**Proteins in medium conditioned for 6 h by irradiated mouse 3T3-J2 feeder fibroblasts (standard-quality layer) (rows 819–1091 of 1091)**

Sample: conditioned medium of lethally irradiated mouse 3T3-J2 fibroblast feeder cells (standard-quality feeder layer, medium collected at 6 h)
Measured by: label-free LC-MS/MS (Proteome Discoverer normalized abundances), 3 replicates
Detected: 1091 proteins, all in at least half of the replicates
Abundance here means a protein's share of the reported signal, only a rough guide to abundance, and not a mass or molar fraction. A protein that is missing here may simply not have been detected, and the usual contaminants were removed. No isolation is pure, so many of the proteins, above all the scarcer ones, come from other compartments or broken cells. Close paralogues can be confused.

819. Rpl34 (Large ribosomal subunit protein eL34) [Q9D1R9]; 46 ppm
820. Aspn (Asporin) [Q99MQ4]; 45 ppm
821. Impact (Protein IMPACT) [O55091]; 45 ppm
822. Nit2 (Omega-amidase NIT2) [Q9JHW2]; 45 ppm
823. Psmc3 (26S proteasome regulatory subunit 6A) [O88685]; 45 ppm
824. Angptl4 (Angiopoietin-related protein 4) [Q9Z1P8]; 45 ppm
825. Sec61a1 (Protein transport protein Sec61 subunit alpha isoform 1) [P61620]; 45 ppm, seen in 2 of 3
826. Sdcbp (Syntenin-1) [O08992]; 44 ppm
827. Trnt1 (CCA tRNA nucleotidyltransferase 1, mitochondrial) [Q8K1J6]; 44 ppm
828. Hprt1 (Hypoxanthine-guanine phosphoribosyltransferase) [P00493]; 44 ppm
829. Pcbp2 (Poly(rC)-binding protein 2) [Q61990]; 44 ppm
830. Snx3 (Sorting nexin-3) [O70492]; 44 ppm
831. Gdi1 (Rab GDP dissociation inhibitor alpha) [P50396]; 44 ppm
832. Ldhb (L-lactate dehydrogenase B chain) [P16125]; 44 ppm
833. Eif4h (Eukaryotic translation initiation factor 4H) [Q9WUK2]; 44 ppm
834. Pfas (Phosphoribosylformylglycinamidine synthase) [Q5SUR0]; 44 ppm
835. Cd47 (Leukocyte surface antigen CD47) [Q61735]; 43 ppm
836. Prps1 (Ribose-phosphate pyrophosphokinase 1) [Q9D7G0]; 43 ppm, seen in 2 of 3
837. Cyb5a (Cytochrome b5) [P56395]; 43 ppm
838. Snrpd3 (Small nuclear ribonucleoprotein Sm D3) [P62320]; 43 ppm
839. Farsb (Phenylalanine--tRNA ligase beta subunit) [Q9WUA2]; 43 ppm
840. Plpbp (Pyridoxal phosphate homeostasis protein) [Q9Z2Y8]; 43 ppm
841. Myg1 (MYG1 exonuclease) [Q9JK81]; 42 ppm
842. Rps7 (Small ribosomal subunit protein eS7) [P62082]; 42 ppm
843. Atp6ap1 (V-type proton ATPase subunit S1) [Q9R1Q9]; 42 ppm, seen in 2 of 3
844. H1-0 (Histone H1.0) [P10922]; 42 ppm, seen in 2 of 3
845. Uchl3 (Ubiquitin carboxyl-terminal hydrolase isozyme L3) [Q9JKB1]; 42 ppm
846. Blvra (Biliverdin reductase A) [Q9CY64]; 41 ppm
847. Nae1 (NEDD8-activating enzyme E1 regulatory subunit) [Q8VBW6]; 41 ppm
848. Snrpd1 (Small nuclear ribonucleoprotein Sm D1) [P62315]; 41 ppm
849. Adk (Adenosine kinase) [P55264]; 41 ppm
850. Snrpa1 (U2 small nuclear ribonucleoprotein A') [P57784]; 41 ppm, seen in 2 of 3
851. Ruvbl1 (RuvB-like 1) [P60122]; 41 ppm
852. H6pd (GDH/6PGL endoplasmic bifunctional protein) [Q8CFX1]; 41 ppm
853. Cops4 (COP9 signalosome complex subunit 4) [O88544]; 40 ppm
854. Pck2 (Phosphoenolpyruvate carboxykinase [GTP], mitochondrial) [Q8BH04]; 40 ppm
855. Ncam1 (Neural cell adhesion molecule 1) [P13595]; 40 ppm
856. Aldh2 (Aldehyde dehydrogenase, mitochondrial) [P47738]; 40 ppm
857. Eif3i (Eukaryotic translation initiation factor 3 subunit I) [Q9QZD9]; 40 ppm
858. Tspan6 (Tetraspanin-6) [O70401]; 40 ppm
859. Tfpi (Tissue factor pathway inhibitor) [O54819]; 40 ppm
860. Frs2 (Fibroblast growth factor receptor substrate 2) [Q8C180]; 39 ppm
861. Yars1 (Tyrosine--tRNA ligase, cytoplasmic) [Q91WQ3]; 39 ppm
862. Elob (Elongin-B) [P62869]; 38 ppm
863. Thy1 (Thy-1 membrane glycoprotein) [P01831]; 38 ppm, seen in 2 of 3
864. Sh3bgrl3 (SH3 domain-binding glutamic acid-rich-like protein 3) [Q91VW3]; 38 ppm, seen in 2 of 3
865. Shisa5 (Protein shisa-5) [Q9D7I0]; 38 ppm
866. Manf (Mesencephalic astrocyte-derived neurotrophic factor) [Q9CXI5]; 38 ppm
867. Clint1 (Clathrin interactor 1) [Q99KN9]; 38 ppm
868. Lrrc59 (Leucine-rich repeat-containing protein 59) [Q922Q8]; 37 ppm
869. Gspt1 (Eukaryotic peptide chain release factor GTP-binding subunit ERF3A) [Q8R050]; 37 ppm
870. Twf1 (Twinfilin-1) [Q91YR1]; 37 ppm
871. Ptpa (Serine/threonine-protein phosphatase 2A activator) [P58389]; 37 ppm
872. Amy1 (Alpha-amylase 1) [P00687]; 37 ppm, seen in 2 of 3
873. Dcps (m7GpppX diphosphatase) [Q9DAR7]; 36 ppm
874. Ist1 (IST1 homolog) [Q9CX00]; 36 ppm, seen in 2 of 3
875. Rangap1 (Ran GTPase-activating protein 1) [P46061]; 36 ppm
876. Slc29a1 (Equilibrative nucleoside transporter 1) [Q9JIM1]; 36 ppm
877. Arpc3 (Actin-related protein 2/3 complex subunit 3) [Q9JM76]; 36 ppm
878. Hk1 (Hexokinase-1) [P17710]; 36 ppm
879. Mri1 (Methylthioribose-1-phosphate isomerase) [Q9CQT1]; 35 ppm, seen in 2 of 3
880. Fmr1 (Fragile X messenger ribonucleoprotein 1) [P35922]; 35 ppm
881. Jpt2 (Jupiter microtubule associated homolog 2) [Q6PGH2]; 35 ppm
882. Atp6v1b2 (V-type proton ATPase subunit B, brain isoform) [P62814]; 35 ppm
883. Alad (Delta-aminolevulinic acid dehydratase) [P10518]; 35 ppm, seen in 2 of 3
884. Sf3b2 (Splicing factor 3B subunit 2) [Q3UJB0]; 35 ppm
885. Syncrip (Heterogeneous nuclear ribonucleoprotein Q) [Q7TMK9]; 34 ppm
886. Pfkl (ATP-dependent 6-phosphofructokinase, liver type) [P12382]; 34 ppm
887. Bag3 (BAG family molecular chaperone regulator 3) [Q9JLV1]; 34 ppm
888. Plxnb2 (Plexin-B2) [B2RXS4]; 34 ppm
889. Man2a1 (Alpha-mannosidase 2) [P27046]; 34 ppm
890. Loxl3 (Lysyl oxidase homolog 3) [Q9Z175]; 34 ppm
891. Strap (Serine-threonine kinase receptor-associated protein) [Q9Z1Z2]; 34 ppm, seen in 2 of 3
892. Gfus (GDP-L-fucose synthase) [P23591]; 34 ppm
893. Crk (Adapter molecule crk) [Q64010]; 34 ppm
894. Ak1 (Adenylate kinase isoenzyme 1) [Q9R0Y5]; 33 ppm
895. Vps26a (Vacuolar protein sorting-associated protein 26A) [P40336]; 33 ppm, seen in 2 of 3
896. Dlg1 (Disks large homolog 1) [Q811D0]; 33 ppm
897. Ube2i (SUMO-conjugating enzyme UBC9) [P63280]; 33 ppm
898. Cxcl5 (C-X-C motif chemokine 5) [P50228]; 33 ppm
899. Ahsa1 (Activator of 90 kDa heat shock protein ATPase homolog 1) [Q8BK64]; 33 ppm
900. Atp6ap2 (Renin receptor) [Q9CYN9]; 32 ppm, seen in 2 of 3
901. Slpi (Antileukoproteinase) [P97430]; 32 ppm
902. Add3 (Gamma-adducin) [Q9QYB5]; 32 ppm
903. Erp44 (Endoplasmic reticulum resident protein 44) [Q9D1Q6]; 32 ppm
904. Srsf3 (Serine/arginine-rich splicing factor 3) [P84104]; 32 ppm
905. Uso1 (General vesicular transport factor p115) [Q9Z1Z0]; 32 ppm
906. Rab35 (Ras-related protein Rab-35) [Q6PHN9]; 32 ppm
907. Gnai3 (Guanine nucleotide-binding protein G(i) subunit alpha-3) [Q9DC51]; 31 ppm
908. Anxa7 (Annexin A7) [Q07076]; 31 ppm
909. Acy1 (Aminoacylase-1) [Q99JW2]; 31 ppm
910. Cavin2 (Caveolae-associated protein 2) [Q63918]; 30 ppm
911. Mthfd1 (C-1-tetrahydrofolate synthase, cytoplasmic) [Q922D8]; 30 ppm, seen in 2 of 3
912. Tcn2 (Transcobalamin-2) [O88968]; 30 ppm, seen in 2 of 3
913. Mesd (LRP chaperone MESD) [Q9ERE7]; 30 ppm
914. Nradd (Death domain-containing membrane protein NRADD) [Q8CJ26]; 30 ppm
915. Gps1 (COP9 signalosome complex subunit 1) [Q99LD4]; 30 ppm, seen in 2 of 3
916. Nop56 (Nucleolar protein 56) [Q9D6Z1]; 30 ppm, seen in 2 of 3
917. Cbx1 (Chromobox protein homolog 1) [P83917]; 30 ppm
918. Kpna3 (Importin subunit alpha-4) [O35344]; 29 ppm
919. Tardbp (TAR DNA-binding protein 43) [Q921F2]; 29 ppm
920. Mlec (Malectin) [Q6ZQI3]; 29 ppm
921. Dhfr (Dihydrofolate reductase) [P00375]; 29 ppm, seen in 2 of 3
922. Ext2 (Exostosin-2) [P70428]; 27 ppm, seen in 2 of 3
923. Vdac3 (Non-selective voltage-gated ion channel VDAC3) [Q60931]; 27 ppm
924. Eif3k (Eukaryotic translation initiation factor 3 subunit K) [Q9DBZ5]; 27 ppm
925. Mapk1 (Mitogen-activated protein kinase 1) [P63085]; 27 ppm, seen in 2 of 3
926. Ero1a (ERO1-like protein alpha) [Q8R180]; 27 ppm
927. Wasf2 (Actin-binding protein WASF2) [Q8BH43]; 27 ppm, seen in 2 of 3
928. Sec31a (Protein transport protein Sec31A) [Q3UPL0]; 26 ppm
929. Cops3 (COP9 signalosome complex subunit 3) [O88543]; 26 ppm
930. Actr1b (Beta-centractin) [Q8R5C5]; 26 ppm
931. Tpd52l2 (Tumor protein D54) [Q9CYZ2]; 26 ppm
932. Gpx1 (Glutathione peroxidase 1) [P11352]; 26 ppm
933. Copb2 (Coatomer subunit beta') [O55029]; 25 ppm, seen in 2 of 3
934. Dync1i2 (Cytoplasmic dynein 1 intermediate chain 2) [O88487]; 25 ppm
935. Pitpnb (Phosphatidylinositol transfer protein beta isoform) [P53811]; 25 ppm
936. Tnpo1 (Transportin-1) [Q8BFY9]; 25 ppm
937. Lactb2 (Endoribonuclease LACTB2) [Q99KR3]; 25 ppm, seen in 2 of 3
938. Sf3b1 (Splicing factor 3B subunit 1) [Q99NB9]; 25 ppm
939. Ctnnd1 (Catenin delta-1) [P30999]; 25 ppm
940. Hnrnph1 (Heterogeneous nuclear ribonucleoprotein H) [O35737]; 25 ppm
941. Tcea1 (Transcription elongation factor A protein 1) [P10711]; 24 ppm, seen in 2 of 3
942. G3bp1 (Ras GTPase-activating protein-binding protein 1) [P97855]; 24 ppm, seen in 2 of 3
943. Nap1l1 (Nucleosome assembly protein 1-like 1) [P28656]; 24 ppm
944. Pgp (Glycerol-3-phosphate phosphatase) [Q8CHP8]; 24 ppm
945. Dync1li1 (Cytoplasmic dynein 1 light intermediate chain 1) [Q8R1Q8]; 24 ppm, seen in 2 of 3
946. Rhog (Rho-related GTP-binding protein RhoG) [P84096]; 24 ppm
947. Ppp2cb (Serine/threonine-protein phosphatase 2A catalytic subunit beta isoform) [P62715]; 24 ppm
948. Picalm (Phosphatidylinositol-binding clathrin assembly protein) [Q7M6Y3]; 23 ppm, seen in 2 of 3
949. Etf1 (Eukaryotic peptide chain release factor subunit 1) [Q8BWY3]; 23 ppm
950. Marcksl1 (MARCKS-related protein) [P28667]; 23 ppm, seen in 2 of 3
951. Ppa1 (Inorganic pyrophosphatase) [Q9D819]; 23 ppm
952. Capn1 (Calpain-1 catalytic subunit) [O35350]; 23 ppm, seen in 2 of 3
953. Rbm8a (RNA-binding protein 8A) [Q9CWZ3]; 22 ppm
954. Mgat2 (Alpha-1,6-mannosyl-glycoprotein 2-beta-N-acetylglucosaminyltransferase) [Q921V5]; 22 ppm
955. Adprh (ADP-ribosylhydrolase ARH1) [P54923]; 22 ppm
956. Ifi202 (Interferon-activable protein 202) [Q9R002]; 22 ppm
957. Eif4g1 (Eukaryotic translation initiation factor 4 gamma 1) [Q6NZJ6]; 22 ppm
958. Camk2d (Calcium/calmodulin-dependent protein kinase type II subunit delta) [Q6PHZ2]; 22 ppm
959. Ap1b1 (AP-1 complex subunit beta-1) [O35643]; 22 ppm
960. Eif3f (Eukaryotic translation initiation factor 3 subunit F) [Q9DCH4]; 22 ppm
961. Plaa (Phospholipase A-2-activating protein) [P27612]; 21 ppm, seen in 2 of 3
962. Psmd12 (26S proteasome non-ATPase regulatory subunit 12) [Q9D8W5]; 21 ppm, seen in 2 of 3
963. Adamts12 (A disintegrin and metalloproteinase with thrombospondin motifs 12) [Q811B3]; 21 ppm
964. Dnm1 (Dynamin-1) [P39053]; 21 ppm, seen in 2 of 3
965. Rnpep (Aminopeptidase B) [Q8VCT3]; 21 ppm
966. Nmt1 (Glycylpeptide N-tetradecanoyltransferase 1) [O70310]; 21 ppm, seen in 2 of 3
967. Paics (Bifunctional phosphoribosylaminoimidazole carboxylase/phosphoribosylaminoimidazole succinocarboxamide synthetase) [Q9DCL9]; 21 ppm
968. Mmp9 (Matrix metalloproteinase-9) [P41245]; 21 ppm
969. Atp5pd (ATP synthase peripheral stalk subunit d, mitochondrial) [Q9DCX2]; 21 ppm, seen in 2 of 3
970. Mybbp1a (Myb-binding protein 1A) [Q7TPV4]; 21 ppm, seen in 2 of 3
971. Ppp1cc (Serine/threonine-protein phosphatase PP1-gamma catalytic subunit) [P63087]; 20 ppm, seen in 2 of 3
972. Hmgcs1 (Hydroxymethylglutaryl-CoA synthase, cytoplasmic) [Q8JZK9]; 20 ppm, seen in 2 of 3
973. Fuca1 (Tissue alpha-L-fucosidase) [Q99LJ1]; 20 ppm
974. Ifitm3 (Interferon-induced transmembrane protein 3) [Q9CQW9]; 20 ppm, seen in 2 of 3
975. Ssc5d (Soluble scavenger receptor cysteine-rich domain-containing protein SSC5D) [Q8BV57]; 19 ppm, seen in 2 of 3
976. Lsm8 (U6 snRNA-associated Sm-like protein LSm8) [Q6ZWM4]; 19 ppm
977. Lpl (Lipoprotein lipase) [P11152]; 19 ppm
978. Pdgfrl (Platelet-derived growth factor receptor-like protein) [Q6PE55]; 19 ppm
979. Ddost (Dolichyl-diphosphooligosaccharide--protein glycosyltransferase 48 kDa subunit) [O54734]; 19 ppm, seen in 2 of 3
980. Dctn1 (Dynactin subunit 1) [O08788]; 18 ppm
981. Akr1b8 (Aldose reductase-related protein 2) [P45377]; 18 ppm, seen in 2 of 3
982. Pafah1b2 (Platelet-activating factor acetylhydrolase IB subunit alpha2) [Q61206]; 18 ppm, seen in 2 of 3
983. Rpn2 (Dolichyl-diphosphooligosaccharide--protein glycosyltransferase subunit 2) [Q9DBG6]; 18 ppm, seen in 2 of 3
984. Sumf1 (Formylglycine-generating enzyme) [Q8R0F3]; 18 ppm, seen in 2 of 3
985. Crtap (Cartilage-associated protein) [Q9CYD3]; 17 ppm, seen in 2 of 3
986. Nagk (N-acetyl-D-glucosamine kinase) [Q9QZ08]; 17 ppm
987. Gprc5b (G-protein coupled receptor family C group 5 member B) [Q923Z0]; 17 ppm
988. Sars1 (Serine--tRNA ligase, cytoplasmic) [P26638]; 17 ppm, seen in 2 of 3
989. Ca13 (Carbonic anhydrase 13) [Q9D6N1]; 17 ppm, seen in 2 of 3
990. Ap2a1 (AP-2 complex subunit alpha-1) [P17426]; 17 ppm, seen in 2 of 3
991. Rtcb (RNA-splicing ligase RtcB homolog) [Q99LF4]; 17 ppm, seen in 2 of 3
992. Glb1 (Beta-galactosidase) [P23780]; 17 ppm, seen in 2 of 3
993. Psmd4 (26S proteasome non-ATPase regulatory subunit 4) [O35226]; 17 ppm
994. Ralb (Ras-related protein Ral-B) [Q9JIW9]; 16 ppm, seen in 2 of 3
995. Cdk1 (Cyclin-dependent kinase 1) [P11440]; 16 ppm
996. Eif3h (Eukaryotic translation initiation factor 3 subunit H) [Q91WK2]; 16 ppm, seen in 2 of 3
997. Tax1bp3 (Tax1-binding protein 3) [Q9DBG9]; 16 ppm, seen in 2 of 3
998. Rrm1 (Ribonucleoside-diphosphate reductase large subunit) [P07742]; 16 ppm, seen in 2 of 3
999. Slc9a1 (Sodium/hydrogen exchanger 1) [Q61165]; 16 ppm
1000. Ilf3 (Interleukin enhancer-binding factor 3) [Q9Z1X4]; 16 ppm
1001. Numa1 (Nuclear mitotic apparatus protein 1) [E9Q7G0]; 16 ppm, seen in 2 of 3
1002. Adh7 (All-trans-retinol dehydrogenase [NAD(+)] ADH7) [Q64437]; 16 ppm
1003. Dbnl (Drebrin-like protein) [Q62418]; 16 ppm
1004. Ipo4 (Importin-4) [Q8VI75]; 16 ppm, seen in 2 of 3
1005. Hnrnpul2 (Heterogeneous nuclear ribonucleoprotein U-like protein 2) [Q00PI9]; 15 ppm, seen in 2 of 3
1006. Atp2a2 (Sarcoplasmic/endoplasmic reticulum calcium ATPase 2) [O55143]; 15 ppm, seen in 2 of 3
1007. RTRAF (RNA transcription, translation and transport factor protein) [Q9CQE8]; 15 ppm
1008. Myo1b (Unconventional myosin-Ib) [P46735]; 15 ppm, seen in 2 of 3
1009. Aldh9a1 (4-trimethylaminobutyraldehyde dehydrogenase) [Q9JLJ2]; 15 ppm
1010. Psmc6 (26S proteasome regulatory subunit 10B) [P62334]; 15 ppm, seen in 2 of 3
1011. Cnn3 (Calponin-3) [Q9DAW9]; 14 ppm, seen in 2 of 3
1012. Snrnp70 (U1 small nuclear ribonucleoprotein 70 kDa) [Q62376]; 14 ppm, seen in 2 of 3
1013. Prdx4 (Peroxiredoxin-4) [O08807]; 14 ppm, seen in 2 of 3
1014. Aifm1 (Apoptosis-inducing factor 1, mitochondrial) [Q9Z0X1]; 14 ppm, seen in 2 of 3
1015. Cask (Peripheral plasma membrane protein CASK) [O70589]; 14 ppm, seen in 2 of 3
1016. Serpina3g (Serine protease inhibitor A3G) [Q5I2A0]; 13 ppm, seen in 2 of 3
1017. Snx5 (Sorting nexin-5) [Q9D8U8]; 13 ppm
1018. Nsun2 (RNA cytosine C(5)-methyltransferase NSUN2) [Q1HFZ0]; 13 ppm, seen in 2 of 3
1019. Rab21 (Ras-related protein Rab-21) [P35282]; 13 ppm, seen in 2 of 3
1020. Gmfb (Glia maturation factor beta) [Q9CQI3]; 13 ppm
1021. Psmc1 (26S proteasome regulatory subunit 4) [P62192]; 13 ppm, seen in 2 of 3
1022. Ybx1 (Y-box-binding protein 1) [P62960]; 13 ppm, seen in 2 of 3
1023. Pbdc1 (Protein PBDC1) [Q9D0B6]; 13 ppm, seen in 2 of 3
1024. Rab18 (Ras-related protein Rab-18) [P35293]; 13 ppm
1025. Arhgap1 (Rho GTPase-activating protein 1) [Q5FWK3]; 13 ppm, seen in 2 of 3
1026. Inpp1 (Inositol polyphosphate 1-phosphatase) [P49442]; 12 ppm
1027. Ddah1 (N(G),N(G)-dimethylarginine dimethylaminohydrolase 1) [Q9CWS0]; 12 ppm
1028. Adss2 (Adenylosuccinate synthetase isozyme 2) [P46664]; 12 ppm, seen in 2 of 3
1029. Eloc (Elongin-C) [P83940]; 12 ppm
1030. Anxa8 (Annexin A8) [O35640]; 12 ppm, seen in 2 of 3
1031. Aacs (Acetoacetyl-CoA synthetase) [Q9D2R0]; 12 ppm, seen in 2 of 3
1032. Asns (Asparagine synthetase [glutamine-hydrolyzing]) [Q61024]; 12 ppm, seen in 2 of 3
1033. Psmc4 (26S proteasome regulatory subunit 6B) [P54775]; 11 ppm, seen in 2 of 3
1034. Ublcp1 (Ubiquitin-like domain-containing CTD phosphatase 1) [Q8BGR9]; 11 ppm, seen in 2 of 3
1035. Luc7l2 (Putative RNA-binding protein Luc7-like 2) [Q7TNC4]; 11 ppm, seen in 2 of 3
1036. Tfrc (Transferrin receptor protein 1) [Q62351]; 11 ppm, seen in 2 of 3
1037. Vps26b (Vacuolar protein sorting-associated protein 26B) [Q8C0E2]; 11 ppm, seen in 2 of 3
1038. Napa (Alpha-soluble NSF attachment protein) [Q9DB05]; 11 ppm, seen in 2 of 3
1039. Adh5 (Alcohol dehydrogenase class-3) [P28474]; 11 ppm, seen in 2 of 3
1040. Bcat1 (Branched-chain-amino-acid aminotransferase, cytosolic) [P24288]; 11 ppm, seen in 2 of 3
1041. Puf60 (Poly(U)-binding-splicing factor PUF60) [Q3UEB3]; 10 ppm, seen in 2 of 3
1042. Safb (Scaffold attachment factor B1) [D3YXK2]; 10 ppm, seen in 2 of 3
1043. Nono (Non-POU domain-containing octamer-binding protein) [Q99K48]; 10 ppm, seen in 2 of 3
1044. Cmpk1 (UMP-CMP kinase) [Q9DBP5]; 10 ppm, seen in 2 of 3
1045. Gba1 (Lysosomal acid glucosylceramidase) [P17439]; 10 ppm, seen in 2 of 3
1046. Get3 (ATPase GET3) [O54984]; 10 ppm
1047. Btd (Biotinidase) [Q8CIF4]; 9.9 ppm
1048. Tsg101 (Tumor susceptibility gene 101 protein) [Q61187]; 9.9 ppm, seen in 2 of 3
1049. Cotl1 (Coactosin-like protein) [Q9CQI6]; 9.8 ppm
1050. Ipo9 (Importin-9) [Q91YE6]; 9.5 ppm, seen in 2 of 3
1051. Islr (Immunoglobulin superfamily containing leucine-rich repeat protein) [Q6GU68]; 9 ppm, seen in 2 of 3
1052. U2af2 (Splicing factor U2AF 65 kDa subunit) [P26369]; 8.9 ppm, seen in 2 of 3
1053. Rps23 (Small ribosomal subunit protein uS12) [P62267]; 8.8 ppm, seen in 2 of 3
1054. Olfml3 (Olfactomedin-like protein 3) [Q8BK62]; 8.8 ppm, seen in 2 of 3
1055. Capza1 (F-actin-capping protein subunit alpha-1) [P47753]; 8.7 ppm, seen in 2 of 3
1056. Eif2a (Eukaryotic translation initiation factor 2A) [Q8BJW6]; 8.3 ppm, seen in 2 of 3
1057. Gfpt1 (Glutamine--fructose-6-phosphate aminotransferase [isomerizing] 1) [P47856]; 8.2 ppm, seen in 2 of 3
1058. Ppp4c (Serine/threonine-protein phosphatase 4 catalytic subunit) [P97470]; 8.2 ppm, seen in 2 of 3
1059. Cd44 (CD44 antigen) [P15379]; 8 ppm, seen in 2 of 3
1060. Ctps2 (CTP synthase 2) [P70303]; 8 ppm, seen in 2 of 3
1061. Rap2c (Ras-related protein Rap-2c) [Q8BU31]; 8 ppm, seen in 2 of 3
1062. Sf3a1 (Splicing factor 3A subunit 1) [Q8K4Z5]; 7.9 ppm, seen in 2 of 3
1063. Os9 (Protein OS-9) [Q8K2C7]; 7.9 ppm, seen in 2 of 3
1064. Arpin (Arpin) [Q9D0A3]; 7.7 ppm, seen in 2 of 3
1065. Cyrib (CYFIP-related Rac1 interactor B) [Q921M7]; 7.7 ppm
1066. Hpcal1 (Hippocalcin-like protein 1) [P62748]; 7.7 ppm, seen in 2 of 3
1067. Cops6 (COP9 signalosome complex subunit 6) [O88545]; 7.6 ppm, seen in 2 of 3
1068. Prps2 (Ribose-phosphate pyrophosphokinase 2) [Q9CS42]; 7.5 ppm, seen in 2 of 3
1069. Cars1 (Cysteine--tRNA ligase, cytoplasmic) [Q9ER72]; 7.4 ppm, seen in 2 of 3
1070. Snx12 (Sorting nexin-12) [O70493]; 7 ppm, seen in 2 of 3
1071. Tinagl1 (Tubulointerstitial nephritis antigen-like) [Q99JR5]; 7 ppm, seen in 2 of 3
1072. Metap2 (Methionine aminopeptidase 2) [O08663]; 6.9 ppm, seen in 2 of 3
1073. Sec22b (Vesicle-trafficking protein SEC22b) [O08547]; 6.9 ppm, seen in 2 of 3
1074. Ada (Adenosine deaminase) [P03958]; 6.8 ppm, seen in 2 of 3
1075. Psph (Phosphoserine phosphatase) [Q99LS3]; 6.4 ppm, seen in 2 of 3
1076. Mapk3 (Mitogen-activated protein kinase 3) [Q63844]; 6 ppm, seen in 2 of 3
1077. Nln (Neurolysin, mitochondrial) [Q91YP2]; 6 ppm, seen in 2 of 3
1078. Vapa (Vesicle-associated membrane protein-associated protein A) [Q9WV55]; 6 ppm, seen in 2 of 3
1079. Spon2 (Spondin-2) [Q8BMS2]; 5.9 ppm, seen in 2 of 3
1080. Serpina3k (Serine protease inhibitor A3K) [P07759]; 5.6 ppm, seen in 2 of 3
1081. Stat3 (Signal transducer and activator of transcription 3) [P42227]; 5.3 ppm, seen in 2 of 3
1082. Rab1b (Ras-related protein Rab-1B) [Q9D1G1]; 4.8 ppm, seen in 2 of 3
1083. Arf6 (ADP-ribosylation factor 6) [P62331]; 4.7 ppm, seen in 2 of 3
1084. Sfxn3 (Sideroflexin-3) [Q91V61]; 4.6 ppm, seen in 2 of 3
1085. Mix23 (Protein MIX23) [Q8R3Q6]; 4.4 ppm, seen in 2 of 3
1086. Ncstn (Nicastrin) [P57716]; 4.4 ppm, seen in 2 of 3
1087. Tsku (Tsukushi) [Q8CBR6]; 4.4 ppm, seen in 2 of 3
1088. Rap2b (Ras-related protein Rap-2b) [P61226]; 3 ppm, seen in 2 of 3
1089. Hnrnpa0 (Heterogeneous nuclear ribonucleoprotein A0) [Q9CX86]; 2.9 ppm, seen in 2 of 3
1090. Ppp3r1 (Calcineurin subunit B type 1) [Q63810]; 2.2 ppm, seen in 2 of 3
1091. Ssb (Lupus La protein homolog) [P32067]; 1.4 ppm, seen in 2 of 3